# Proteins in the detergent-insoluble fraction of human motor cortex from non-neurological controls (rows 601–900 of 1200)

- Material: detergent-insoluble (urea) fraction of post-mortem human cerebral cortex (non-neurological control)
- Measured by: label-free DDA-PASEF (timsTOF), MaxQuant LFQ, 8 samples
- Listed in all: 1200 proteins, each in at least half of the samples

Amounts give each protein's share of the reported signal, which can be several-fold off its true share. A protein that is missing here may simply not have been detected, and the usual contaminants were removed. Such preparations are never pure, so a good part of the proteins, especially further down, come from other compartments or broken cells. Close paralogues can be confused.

- PLCD3 (1-phosphatidylinositol 4,5-bisphosphate phosphodiesterase delta-3): 0.015%
- ARFGAP1 (ADP-ribosylation factor GTPase-activating protein 1): 0.015%
- SNPH (Syntaphilin): 0.015%
- TBC1D17 (TBC1 domain family member 17): 0.015%
- PRKAA1 (5'-AMP-activated protein kinase catalytic subunit alpha-1): 0.015%
- TRIM2 (Tripartite motif-containing protein 2): 0.015%
- RAP1GDS1 (Rap1 GTPase-GDP dissociation stimulator 1): 0.015%
- ABLIM1 (Actin-binding LIM protein 1): 0.015%
- SIRT5 (NAD-dependent protein deacylase sirtuin-5, mitochondrial): 0.015%
- PDIA3 (Protein disulfide-isomerase A3): 0.015%
- NRBP1 (Nuclear receptor-binding protein): 0.015%
- TBCD (Tubulin-specific chaperone D): 0.015%
- FLNA (Filamin-A): 0.015%
- MYH11 (Myosin-11): 0.015%
- TLN1 (Talin-1): 0.014%
- SFXN1 (Sideroflexin-1): 0.014%
- G3BP2 (Ras GTPase-activating protein-binding protein 2): 0.014%
- INF2 (Inverted formin-2): 0.014%
- FSD1L (FSD1-like protein): 0.014%
- DPYSL5 (Dihydropyrimidinase-related protein 5): 0.014%
- ARHGAP39 (Rho GTPase-activating protein 39): 0.014%
- NTM (Neurotrimin): 0.014%
- OAT (Ornithine aminotransferase, mitochondrial): 0.014%
- GARS1 (Glycine--tRNA ligase): 0.014%
- HUWE1 (E3 ubiquitin-protein ligase HUWE1): 0.014%
- COX6C (Cytochrome c oxidase subunit 6C): 0.014%
- SNTA1 (Alpha-1-syntrophin): 0.014%
- ARMC10 (Armadillo repeat-containing protein 10): 0.014%
- ANKMY2 (Ankyrin repeat and MYND domain-containing protein 2): 0.014%
- RASAL2 (Ras GTPase-activating protein nGAP): 0.014%
- RGS7 (Regulator of G-protein signaling 7): 0.014%
- CCT5 (T-complex protein 1 subunit epsilon): 0.014%
- AJM1 (Apical junction component 1 homolog): 0.014%
- DUSP3 (Dual specificity protein phosphatase 3): 0.014%
- PCMT1 (Protein-L-isoaspartate(D-aspartate) O-methyltransferase): 0.014%
- RANBP1 (Ran-specific GTPase-activating protein): 0.014%
- AP2M1 (AP-2 complex subunit mu): 0.014%
- NDUFV2 (NADH dehydrogenase [ubiquinone] flavoprotein 2, mitochondrial): 0.014%
- ITSN1 (Intersectin-1): 0.013%
- ARHGAP44 (Rho GTPase-activating protein 44): 0.013%
- RTCB (RNA-splicing ligase RtcB homolog): 0.013%
- LDHB (L-lactate dehydrogenase B chain): 0.013%
- PALS2 (Protein PALS2): 0.013%
- FBXO41 (F-box only protein 41): 0.013%
- ATP5MF (ATP synthase F(0) complex subunit f, mitochondrial): 0.013%
- PSMC3 (26S proteasome regulatory subunit 6A): 0.013%
- AP2B1 (AP-2 complex subunit beta): 0.013%
- ACTR2 (Actin-related protein 2): 0.013%
- GSK3B (Glycogen synthase kinase-3 beta): 0.013%
- PSMC5 (26S proteasome regulatory subunit 8): 0.013%
- COL18A1 (Collagen alpha-1(XVIII) chain): 0.013%
- CORO1A (Coronin-1A): 0.013%
- FSD1 (Fibronectin type III and SPRY domain-containing protein 1): 0.013%
- ARF1/ARF3 (ADP-ribosylation factor 1): 0.013%
- SSBP1 (Single-stranded DNA-binding protein, mitochondrial): 0.013%
- KBTBD11 (Kelch repeat and BTB domain-containing protein 11): 0.013%
- PHACTR1 (Phosphatase and actin regulator 1): 0.013%
- SORBS1 (Sorbin and SH3 domain-containing protein 1): 0.013%
- LGALS1 (Galectin-1): 0.013%
- DDX39B (Spliceosome RNA helicase DDX39B): 0.013%
- ATP5PO (ATP synthase peripheral stalk subunit OSCP, mitochondrial): 0.013%
- SIK3 (Serine/threonine-protein kinase SIK3): 0.013%
- ANK1 (Ankyrin-1): 0.013%
- FKBP8 (Peptidyl-prolyl cis-trans isomerase FKBP8): 0.013%
- RDH11 (Retinol dehydrogenase 11): 0.013%
- EDC4 (Enhancer of mRNA-decapping protein 4): 0.012%
- EEF1G (Elongation factor 1-gamma): 0.012%
- DIRAS2 (GTP-binding protein Di-Ras2): 0.012%
- EXOC4 (Exocyst complex component 4): 0.012%
- TOMM40 (Mitochondrial import receptor subunit TOM40 homolog): 0.012%
- ARFGAP2 (ADP-ribosylation factor GTPase-activating protein 2): 0.012%
- PSMD2 (26S proteasome non-ATPase regulatory subunit 2): 0.012%
- MAPK8IP3 (C-Jun-amino-terminal kinase-interacting protein 3): 0.012%
- GDAP1L1 (Ganglioside-induced differentiation-associated protein 1-like 1): 0.012%
- GNA11 (Guanine nucleotide-binding protein subunit alpha-11): 0.012%
- FN3K (Fructosamine-3-kinase): 0.012%
- COQ8A (Atypical kinase COQ8A, mitochondrial): 0.012%
- CAPZB (F-actin-capping protein subunit beta): 0.012%
- SEPTIN3 (Neuronal-specific septin-3): 0.012%
- DNAJB2 (DnaJ homolog subfamily B member 2): 0.012%
- NOVA2 (RNA-binding protein Nova-2): 0.012%
- SEPTIN4 (Septin-4): 0.012%
- TRIM3 (Tripartite motif-containing protein 3): 0.012%
- PPP1R9B (Neurabin-2): 0.012%
- PPM1E (Protein phosphatase 1E): 0.012%
- NAPA (Alpha-soluble NSF attachment protein): 0.012%
- EIF2AK2 (Interferon-induced, double-stranded RNA-activated protein kinase): 0.012%
- ARF4 (ADP-ribosylation factor 4): 0.012%
- UBR4 (E3 ubiquitin-protein ligase UBR4): 0.012%
- FAF2 (FAS-associated factor 2): 0.012%
- VARS1 (Valine--tRNA ligase): 0.012%
- SKIC3 (Superkiller complex protein 3): 0.012%
- YARS2 (Tyrosine--tRNA ligase, mitochondrial): 0.012%
- NDUFA11 (NADH dehydrogenase [ubiquinone] 1 alpha subcomplex subunit 11): 0.012%
- PDK3 ([Pyruvate dehydrogenase (acetyl-transferring)] kinase isozyme 3, mitochondrial): 0.011%
- APBA2 (Amyloid-beta A4 precursor protein-binding family A member 2): 0.011%
- MFF (Mitochondrial fission factor): 0.011%
- STOM (Stomatin): 0.011%
- BCR (Breakpoint cluster region protein): 0.011%
- WDR13 (WD repeat-containing protein 13): 0.011%
- SYT1 (Synaptotagmin-1): 0.011%
- CYLD (Ubiquitin carboxyl-terminal hydrolase CYLD): 0.011%
- NFS1 (Cysteine desulfurase): 0.011%
- NIPSNAP1 (Protein NipSnap homolog 1): 0.011%
- ACTN2 (Alpha-actinin-2): 0.011%
- GAD2 (Glutamate decarboxylase 2): 0.011%
- NCL (Nucleolin): 0.011%
- RPL21 (Large ribosomal subunit protein eL21): 0.011%
- TPP1 (Tripeptidyl-peptidase 1): 0.011%
- AGFG1 (Arf-GAP domain and FG repeat-containing protein 1): 0.011%
- HNRNPUL1 (Heterogeneous nuclear ribonucleoprotein U-like protein 1): 0.011%
- LRRC47 (Leucine-rich repeat-containing protein 47): 0.011%
- SNX27 (Sorting nexin-27): 0.011%
- LUC7L2 (Putative RNA-binding protein Luc7-like 2): 0.011%
- DNAJA3 (DnaJ homolog subfamily A member 3, mitochondrial): 0.011%
- SLC8A2 (Sodium/calcium exchanger 2): 0.011%
- HSPH1 (Heat shock protein 105 kDa): 0.011%
- SUGT1 (Protein SGT1 homolog): 0.011%
- VSNL1 (Visinin-like protein 1): 0.011%
- BRAF (Serine/threonine-protein kinase B-raf): 0.011%
- LIMK1 (LIM domain kinase 1): 0.011%
- PLAA (Phospholipase A-2-activating protein): 0.011%
- GABRG2 (Gamma-aminobutyric acid receptor subunit gamma-2): 0.011%
- NF1 (Neurofibromin): 0.011%
- GRIN2B (Glutamate receptor ionotropic, NMDA 2B): 0.011%
- ARPC2 (Actin-related protein 2/3 complex subunit 2): 0.011%
- DLGAP2 (Disks large-associated protein 2): 0.011%
- UQCRB (Cytochrome b-c1 complex subunit 7): 0.011%
- SH3BGRL2 (SH3 domain-binding glutamic acid-rich-like protein 2): 0.011%
- ATP6V1E1 (V-type proton ATPase subunit E 1): 0.011%
- ABAT (4-aminobutyrate aminotransferase, mitochondrial): 0.011%
- BLVRB (Flavin reductase (NADPH)): 0.011%
- SUCLG2 (Succinate--CoA ligase [GDP-forming] subunit beta, mitochondrial): 0.011%
- VPS52 (Vacuolar protein sorting-associated protein 52 homolog): 0.011%
- EPS15L1 (Epidermal growth factor receptor substrate 15-like 1): 0.011%
- SHANK1 (SH3 and multiple ankyrin repeat domains protein 1): 0.011%
- RAB39B (Ras-related protein Rab-39B): 0.011%
- BRSK2 (Serine/threonine-protein kinase BRSK2): 0.01%
- CAND2 (Cullin-associated NEDD8-dissociated protein 2): 0.01%
- ECHS1 (Enoyl-CoA hydratase, mitochondrial): 0.01%
- DOCK4 (Dedicator of cytokinesis protein 4): 0.01%
- MACROD1 (ADP-ribose glycohydrolase MACROD1): 0.01%
- MARK2 (Serine/threonine-protein kinase MARK2): 0.01%
- CLVS2 (Clavesin-2): 0.01%
- SDHA (Succinate dehydrogenase [ubiquinone] flavoprotein subunit, mitochondrial): 0.01%
- SH3GLB2 (Endophilin-B2): 0.01%
- RAB18 (Ras-related protein Rab-18): 0.01%
- CACYBP (Calcyclin-binding protein): 0.01%
- PTPN23 (Tyrosine-protein phosphatase non-receptor type 23): 0.01%
- H4C1 (Histone H4): 0.01%
- ACSS1 (Acetyl-coenzyme A synthetase 2-like, mitochondrial): 0.01%
- BCAS3 (BCAS3 microtubule associated cell migration factor): 0.01%
- MAOB (Amine oxidase [flavin-containing] B): 0.01%
- NDUFS4 (NADH dehydrogenase [ubiquinone] iron-sulfur protein 4, mitochondrial): 0.01%
- VAMP2 (Vesicle-associated membrane protein 2): 0.01%
- MAPK3 (Mitogen-activated protein kinase 3): 0.01%
- ARF6 (ADP-ribosylation factor 6): 0.01%
- ACTN4 (Alpha-actinin-4): 0.01%
- TUBB6 (Tubulin beta-6 chain): 0.01%
- HNRNPLL (Heterogeneous nuclear ribonucleoprotein L-like): 0.0099%
- MAP2K2 (Dual specificity mitogen-activated protein kinase kinase 2): 0.0099%
- ANXA6 (Annexin A6): 0.0099%
- SLC4A10 (Sodium-driven chloride bicarbonate exchanger): 0.0098%
- GNA13 (Guanine nucleotide-binding protein subunit alpha-13): 0.0098%
- SEC14L2 (SEC14-like protein 2): 0.0098%
- CAPZA1 (F-actin-capping protein subunit alpha-1): 0.0098%
- ARHGAP26 (Rho GTPase-activating protein 26): 0.0097%
- SHC3 (SHC-transforming protein 3): 0.0096%
- CLASP2 (CLIP-associating protein 2): 0.0096%
- CLIC4 (Chloride intracellular channel protein 4): 0.0096%
- CLDN11 (Claudin-11): 0.0096%
- HNRNPUL2 (Heterogeneous nuclear ribonucleoprotein U-like protein 2): 0.0096%
- TRAF3 (TNF receptor-associated factor 3): 0.0095%
- USP9X (Ubiquitin carboxyl-terminal hydrolase 9X): 0.0095%
- HNRNPDL (Heterogeneous nuclear ribonucleoprotein D-like): 0.0095%
- HYOU1 (Hypoxia up-regulated protein 1): 0.0094%
- PPP2R2A (Serine/threonine-protein phosphatase 2A 55 kDa regulatory subunit B alpha isoform): 0.0094%
- ATAD3A (ATPase family AAA domain-containing protein 3A): 0.0094%
- CANX (Calnexin): 0.0094%
- PRDX6 (Peroxiredoxin-6): 0.0093%
- C2CD4C (C2 calcium-dependent domain-containing protein 4C): 0.0093%
- PREP (Prolyl endopeptidase): 0.0093%
- PDHA1 (Pyruvate dehydrogenase E1 component subunit alpha, somatic form, mitochondrial): 0.0093%
- RPS2 (Small ribosomal subunit protein uS5): 0.0092%
- VTA1 (Vacuolar protein sorting-associated protein VTA1 homolog): 0.0092%
- PLA2G6 (85/88 kDa calcium-independent phospholipase A2): 0.0092%
- LYPLAL1 (Lysophospholipase-like protein 1): 0.0092%
- TBC1D9B (TBC1 domain family member 9B): 0.0092%
- ROGDI (Protein rogdi homolog): 0.0091%
- PPP1R9A (Neurabin-1): 0.0091%
- ATP2B2 (Plasma membrane calcium-transporting ATPase 2): 0.009%
- PDK2 ([Pyruvate dehydrogenase (acetyl-transferring)] kinase isozyme 2, mitochondrial): 0.009%
- MTCH1 (Mitochondrial carrier homolog 1): 0.009%
- AKAP10 (A-kinase anchor protein 10, mitochondrial): 0.0089%
- ABHD11 (sn-1-specific diacylglycerol lipase ABHD11): 0.0089%
- CTTN (Src substrate cortactin): 0.0089%
- STX1A (Syntaxin-1A): 0.0089%
- AP3M2 (AP-3 complex subunit mu-2): 0.0088%
- NDUFS6 (NADH dehydrogenase [ubiquinone] iron-sulfur protein 6, mitochondrial): 0.0088%
- IQSEC3 (IQ motif and SEC7 domain-containing protein 3): 0.0088%
- GET3 (ATPase GET3): 0.0087%
- ACTL6B (Actin-like protein 6B): 0.0087%
- USP14 (Ubiquitin carboxyl-terminal hydrolase 14): 0.0087%
- PLEKHA1 (Pleckstrin homology domain-containing family A member 1): 0.0087%
- SLC25A5 (ADP/ATP translocase 2): 0.0086%
- GJA1 (Gap junction alpha-1 protein): 0.0085%
- HIP1R (Huntingtin-interacting protein 1-related protein): 0.0085%
- CARNS1 (Carnosine synthase 1): 0.0085%
- CELF2 (CUGBP Elav-like family member 2): 0.0085%
- TBCB (Tubulin-folding cofactor B): 0.0085%
- PCK2 (Phosphoenolpyruvate carboxykinase [GTP], mitochondrial): 0.0085%
- RPL3 (Large ribosomal subunit protein uL3): 0.0084%
- DGKQ (Diacylglycerol kinase theta): 0.0083%
- ABCD3 (ATP-binding cassette sub-family D member 3): 0.0083%
- SHANK2 (SH3 and multiple ankyrin repeat domains protein 2): 0.0083%
- LRSAM1 (E3 ubiquitin-protein ligase LRSAM1): 0.0083%
- NSFL1C (NSFL1 cofactor p47): 0.0083%
- CRAT (Carnitine O-acetyltransferase): 0.0083%
- ATAD1 (Outer mitochondrial transmembrane helix translocase): 0.0082%
- SAMHD1 (Deoxynucleoside triphosphate triphosphohydrolase SAMHD1): 0.0082%
- NCK2 (Cytoplasmic protein NCK2): 0.0082%
- SNX4 (Sorting nexin-4): 0.0082%
- PSMD11 (26S proteasome non-ATPase regulatory subunit 11): 0.0082%
- DNAJB4 (DnaJ homolog subfamily B member 4): 0.0082%
- ARCN1 (Coatomer subunit delta): 0.0082%
- RALGAPB (Ral GTPase-activating protein subunit beta): 0.0082%
- RAP2A (Ras-related protein Rap-2a): 0.0081%
- POR (NADPH--cytochrome P450 reductase): 0.0081%
- STXBP3 (Syntaxin-binding protein 3): 0.008%
- RPS6 (Small ribosomal subunit protein eS6): 0.008%
- EVI5L (EVI5-like protein): 0.008%
- GRIA3 (Glutamate receptor 3): 0.008%
- LARP1 (La-related protein 1): 0.008%
- HSPA4 (Heat shock 70 kDa protein 4): 0.0079%
- GUCY1B1 (Guanylate cyclase soluble subunit beta-1): 0.0079%
- VPS18 (Vacuolar protein sorting-associated protein 18 homolog): 0.0079%
- GBE1 (1,4-alpha-glucan-branching enzyme): 0.0079%
- APBB1 (Amyloid beta precursor protein binding family B member 1): 0.0079%
- EIF5 (Eukaryotic translation initiation factor 5): 0.0079%
- GCLM (Glutamate--cysteine ligase regulatory subunit): 0.0078%
- EPHB6 (Ephrin type-B receptor 6): 0.0077%
- STK38L (Serine/threonine-protein kinase 38-like): 0.0077%
- LIN7A (Protein lin-7 homolog A): 0.0077%
- USP11 (Ubiquitin carboxyl-terminal hydrolase 11): 0.0077%
- PSMC4 (26S proteasome regulatory subunit 6B): 0.0076%
- KIF3B (Kinesin-like protein KIF3B): 0.0076%
- MTX2 (Metaxin-2): 0.0076%
- UCHL5 (Ubiquitin carboxyl-terminal hydrolase isozyme L5): 0.0076%
- DGLUCY (D-glutamate cyclase, mitochondrial): 0.0076%
- PHAF1 (Phagosome assembly factor 1): 0.0075%
- KCNAB2 (Voltage-gated potassium channel subunit beta-2): 0.0075%
- DNAJC11 (DnaJ homolog subfamily C member 11): 0.0075%
- RPS11 (Small ribosomal subunit protein uS17): 0.0075%
- GRSF1 (G-rich sequence factor 1): 0.0075%
- RPL7A (Large ribosomal subunit protein eL8): 0.0075%
- ADD2 (Beta-adducin): 0.0075%
- ADAR (Double-stranded RNA-specific adenosine deaminase): 0.0075%
- RIMS3 (Regulating synaptic membrane exocytosis protein 3): 0.0075%
- LANCL1 (Glutathione S-transferase LANCL1): 0.0075%
- SEC31A (Protein transport protein Sec31A): 0.0075%
- HECW1 (E3 ubiquitin-protein ligase HECW1): 0.0075%
- EPM2AIP1 (EPM2A-interacting protein 1): 0.0075%
- NPLOC4 (Nuclear protein localization protein 4 homolog): 0.0075%
- HDHD5 (Haloacid dehalogenase-like hydrolase domain-containing 5): 0.0074%
- GLUL (Glutamine synthetase): 0.0074%
- AKT3 (RAC-gamma serine/threonine-protein kinase): 0.0074%
- ATG4B (Cysteine protease ATG4B): 0.0074%
- SNX30 (Sorting nexin-30): 0.0074%
- ITPR1 (Inositol 1,4,5-trisphosphate-gated calcium channel ITPR1): 0.0074%
- TOMM70 (Mitochondrial import receptor subunit TOM70): 0.0073%
- ENOPH1 (Enolase-phosphatase E1): 0.0073%
- MROH1 (Maestro heat-like repeat-containing protein family member 1): 0.0073%
- SORBS2 (Sorbin and SH3 domain-containing protein 2): 0.0073%
- DYNLL2 (Dynein light chain 2, cytoplasmic): 0.0073%
- RAB2A (Ras-related protein Rab-2A): 0.0073%
- MYEF2 (Myelin expression factor 2): 0.0073%
- CDC42 (Cell division control protein 42 homolog): 0.0073%
- ADCY2 (Adenylate cyclase type 2): 0.0071%
- COPB2 (Coatomer subunit beta'): 0.0071%
- SNRPD3 (Small nuclear ribonucleoprotein Sm D3): 0.0071%
- CCAR2 (Cell cycle and apoptosis regulator protein 2): 0.0071%
- ATP5PD (ATP synthase peripheral stalk subunit d, mitochondrial): 0.0071%
- ATPAF1 (ATP synthase mitochondrial F1 complex assembly factor 1): 0.007%
- NDUFS7 (NADH dehydrogenase [ubiquinone] iron-sulfur protein 7, mitochondrial): 0.007%
- CKAP5 (Cytoskeleton-associated protein 5): 0.007%
- ENDOD1 (Endonuclease domain-containing 1 protein): 0.007%
- GART (Trifunctional purine biosynthetic protein adenosine-3): 0.007%
- SHMT2 (Serine hydroxymethyltransferase, mitochondrial): 0.0069%
- FLII (Protein flightless-1 homolog): 0.0069%
- SIPA1L1 (Signal-induced proliferation-associated 1-like protein 1): 0.0069%
- UBE4A (Ubiquitin conjugation factor E4 A): 0.0068%
- MCCC2 (Methylcrotonoyl-CoA carboxylase beta chain, mitochondrial): 0.0068%
- ANXA5 (Annexin A5): 0.0068%
- PSMD3 (26S proteasome non-ATPase regulatory subunit 3): 0.0068%
- DYNC1LI1 (Cytoplasmic dynein 1 light intermediate chain 1): 0.0068%
- LGALS3BP (Galectin-3-binding protein): 0.0067%
- SACS (Sacsin): 0.0067%
- PTGR3 (Prostaglandin reductase 3): 0.0067%
- SEC24C (Protein transport protein Sec24C): 0.0066%
- DLGAP4 (Disks large-associated protein 4): 0.0066%